Vitis vinifera Glucose acyltransferase 2 (VIT_03s0091g01290)

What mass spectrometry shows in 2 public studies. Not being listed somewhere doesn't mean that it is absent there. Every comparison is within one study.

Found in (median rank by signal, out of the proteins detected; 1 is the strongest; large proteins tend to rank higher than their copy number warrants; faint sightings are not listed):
  berry skin; no. 160 of 1000 (1 study)
  leaf petiole (Vitis vinifera with Grapevine red blotch virus); no. 350 of 4000 (1 study)
  leaf petiole; no. 360 of 3900 (1 study)
  berry skin (Vitis vinifera with Vitis berlandieri with Vitis riparia); no. 250 of 1000 (1 study)
  berry skin (Vitis vinifera with Vitis labrusca); no. 360 of 820 (1 study)